**Ibf1 Insulator binding factor 1, isoform A in Drosophila melanogaster**

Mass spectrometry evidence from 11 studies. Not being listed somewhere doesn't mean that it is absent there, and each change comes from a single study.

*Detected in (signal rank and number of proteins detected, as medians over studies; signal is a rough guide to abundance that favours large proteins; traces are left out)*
• head | rank 3100 of 5800 (2 studies, 3100 to 3200)

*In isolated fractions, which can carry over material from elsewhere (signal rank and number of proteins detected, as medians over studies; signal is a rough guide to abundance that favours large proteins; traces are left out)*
• embryo, nuclear matrix | rank 66 of 1300 (1 study)
• Kc167 cells, nucleus | rank 550 of 3600 (1 study)
• L2-4 cells, final pellet | rank 580 of 3300 (1 study)
• embryo, nucleus | rank 820 of 3600 (1 study)

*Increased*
• Fl(2)d knockdown vs lacZ control knockdown, in Drosophila S2R+ cells: 2.5-fold (n=4)

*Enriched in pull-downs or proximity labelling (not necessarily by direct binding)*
• ORC2-GFP pull-down vs Oregon R control pull-down, in anti-GFP pull-downs from embryos of Drosophila melanogaster: quantified only in ORC2-GFP (n=3)
• meta-loop anchor L34_A39 DNA vs control DNA pull-down, in DNA pull-downs of in vitro assembled chromatin from Drosophila melanogaster embryo extract incubated with adult head nuclear extract: 3.6-fold (n=3)
• meta-loop anchor L34_A42 DNA vs control DNA pull-down, in DNA pull-downs of in vitro assembled chromatin from Drosophila melanogaster embryo extract incubated with adult head nuclear extract: 3.1-fold (n=3)
• meta-loop anchor L24_A28 DNA vs control DNA pull-down, in DNA pull-downs of in vitro assembled chromatin from Drosophila melanogaster embryo extract incubated with adult head nuclear extract: 12-fold (n=3)
• meta-loop anchor L24_A32 DNA vs control DNA pull-down, in DNA pull-downs of in vitro assembled chromatin from Drosophila melanogaster embryo extract incubated with adult head nuclear extract: 8.2-fold (n=3)
• double-stranded ISD vs single-stranded ISD DNA, in nucleic acid affinity pull-downs from lysates of Drosophila melanogaster S2 cells: quantified only in dsISD DNA (n=3)
• hangover-FLAG anti-FLAG IP vs untagged control anti-FLAG IP, in nuclear extracts of Drosophila S2 cells: 10-fold (n=3)
• hangover-GFP anti-GFP IP vs untagged control anti-GFP IP, in nuclear extracts of Drosophila S2 cells: 5-fold (n=3)